# rpsL (Small ribosomal subunit protein uS12), Escherichia coli

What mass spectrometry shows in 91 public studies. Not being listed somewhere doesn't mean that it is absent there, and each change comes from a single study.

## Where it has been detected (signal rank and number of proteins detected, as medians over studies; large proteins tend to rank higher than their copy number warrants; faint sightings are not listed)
- cultured cells (Escherichia coli with Escherichia phage hildybeyeler) [no. 63 of 2400 (1 study)]
- cultured cells (Escherichia coli with Escherichia virus T7) [no. 70 of 2700 (1 study)]
- biofilm [no. 120 of 2100 (2 studies, 96 to 150)]
- cultured cells (Escherichia coli with Eggerthella lenta) [no. 130 of 1300 (1 study)]
- cultured cells (Escherichia coli with Piromyces finnis) [no. 140 of 1600 (1 study)]
- cultured cells [no. 140 of 1600 (69 studies, middle half 76 to 250)]
- adhered cells [no. 340 of 1000 (1 study)]
- SNU-C5 cells (Homo sapiens with Escherichia coli) [no. 3800 of 9100 (1 study)]

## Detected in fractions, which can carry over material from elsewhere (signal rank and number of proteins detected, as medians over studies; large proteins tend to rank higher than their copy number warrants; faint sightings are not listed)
- cultured cells, soluble high molecular weight fraction [no. 19 of 1800 (1 study)]
- cultured cells, 30S ribosomal particles [no. 20 of 1000 (1 study)]
- cultured cells, ribosomes [no. 23 of 460 (2 studies, 15 to 31)]
- colony biofilm, outer membrane and extracellular matrix [no. 30 of 610 (1 study)]
- cultured cells, 20S particles [no. 49 of 1100 (1 study)]
- cultured cells, 40S particles [no. 55 of 1000 (1 study)]
- cultured cells, 50S ribosomal particles [no. 52 of 860 (1 study)]
- cultured cells, Tris/SDS-soluble fraction [no. 46 of 650 (1 study)]
- cultured cells, 50S ribosomal subunits [no. 52 of 560 (1 study)]
- cultured cells, inclusion bodies [no. 85 of 1100 (1 study)]
- cultured cells, soluble fraction [no. 120 of 2100 (1 study)]
- cultured cells, insoluble fraction [no. 100 of 1500 (4 studies, 55 to 590)]
- cultured cells, OOPS interphase [no. 86 of 1100 (1 study)]
- cultured cells, Tris-soluble fraction [no. 100 of 830 (1 study)]
- cultured cells, protein aggregates [no. 200 of 2400 (1 study)]
- cultured cells, membrane vesicles, gradient fraction 11 [no. 250 of 1900 (1 study)]
- cultured cells, extracellular vesicles [no. 150 of 660 (2 studies, 150 to 160)]
- cultured cells, membrane vesicles, gradient fraction 10 [no. 230 of 1100 (1 study)]
- cultured cells, membranes [no. 280 of 1600 (2 studies, 140 to 420)]
- cultured cells, membrane vesicles [no. 320 of 1500 (1 study)]
- cultured cells, membrane vesicles, gradient fraction 8 [no. 390 of 2000 (1 study)]
- cultured cells, membrane vesicles, gradient fraction 7 [no. 440 of 2000 (1 study)]
- cultured cells, membrane vesicles, gradient fraction 6 [no. 500 of 2000 (1 study)]
- cultured cells, membrane vesicles, gradient fraction 5 [no. 540 of 2000 (1 study)]
- cultured cells, membrane vesicles, gradient fraction 4 [no. 550 of 2000 (1 study)]

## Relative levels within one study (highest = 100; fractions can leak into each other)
- fractions of cultured cells: membrane vesicles, gradient fraction 11 100, membrane vesicles, gradient fraction 10 77, membrane vesicles, gradient fraction 8 75, membrane vesicles 71, down to membrane vesicles, gradient fraction 3 42
- fractions of cultured cells: Tris/SDS-soluble fraction 100, Tris-soluble fraction 69, Tris/Triton X-100-soluble fraction 3

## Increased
- Escherichia coli K-12 cells adhered for 3 h to hyaluronic acid hydrogels; soft HA gel (44 Pa) vs stiffer HA gel (2 kPa): 3.2× (n=3)
- Escherichia coli K-12 MG1655 cells grown in MOPS glucose minimal medium; aerobic vs anaerobic growth, wild type: 1.7× (n=3)
- Escherichia coli K-12 cells growing in LB; 90 min outgrowth vs stationary phase (0 min): 10× (n=2)
- Escherichia coli ATCC 25922 cells grown in LB to early stationary phase; corramycin (0.125x MIC) vs DMSO: 1.6× (n=4)
- Escherichia coli BW25113 cells grown in Mueller Hinton broth, stationary phase; tolC ybjP double deletion vs wild type, stationary phase: 1.7× (n=3)
- cultured Escherichia coli K-12 MG1655 cells grown in LB broth; lyophilized vs flash-frozen cell pellets before bead-beating: 45× (n=5)
- human SNU-C5 colorectal cancer cells; EPEC-0 infection (2 h) vs uninfected: 13× (n=2)
- human SNU-C5 colorectal cancer cells; EPEC-1 infection (2 h) vs uninfected: 65× (n=2)
- human SNU-C5 colorectal cancer cells; EPEC-2 infection (2 h) vs uninfected: 54× (n=2)
- human SNU-C5 colorectal cancer cells; EPEC-1 TirAA infection (2 h) vs uninfected: 83× (n=2)

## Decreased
- Escherichia coli K12 cells recovered from titanium discs after 24 h; nanopillar surface NW-850-5 vs smooth titanium control surface: 1.8× (n=3)
- 20S particles from sucrose gradients of Escherichia coli K-12 cells vs 30S ribosomal particles from sucrose gradients of Escherichia coli K-12 cells; 20S particles vs 30S particles, both in rneΔMTS strain: 5.8× (n=3)
- engineered formatotrophic Escherichia coli K4 strains carrying the mevalonate pathway plasmid; K4M* strain vs K4e parental strain, during mevalonate production: 1.5× (n=4)
- engineered formatotrophic Escherichia coli K4 strains; K4M* strain vs K4e parental strain: 1.7× (n=3)
- engineered formatotrophic Escherichia coli K4 strains; evolved K4Me1 vs K4e parental strain: 1.6× (n=3)
- engineered formatotrophic Escherichia coli K4 strains; evolved K4Me2 vs K4e parental strain: 1.8× (n=3)

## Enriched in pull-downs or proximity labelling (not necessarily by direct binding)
- anti-FLAG pull-downs of peptidisc-reconstituted membrane proteome from Escherichia coli K-12 cells; SecY-SPA pull-down vs control pull-down: 11× (n=3)
- pull-downs from Escherichia coli MG1655 lysate with immobilized DXPS-ABP 1 adducts; DXPS-ABP 1 adduct pull-down vs biotin control: 2.3× (n=3, technical repeats)
- phagosome lumen proximity-labeling pull-downs from immortalized mouse bone marrow-derived macrophages; HRP-coated E. coli phagosome labeling vs unlabeled E. coli control: quantified only in HRP E. coli (n=3)

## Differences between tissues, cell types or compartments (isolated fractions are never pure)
- Escherichia coli K-12 MG1655 cells grown in LB to early stationary phase; Tris/Triton X-100-soluble fraction vs Tris-soluble fraction: 11× lower (n=3)
- Escherichia coli K-12 MG1655 cells grown in LB to early stationary phase; Tris/SDS-soluble fraction vs Tris-soluble fraction: 1.5× higher (n=3)
- Escherichia coli cultured cells; outer membrane vesicles vs parent whole bacteria: 11× higher (n=3)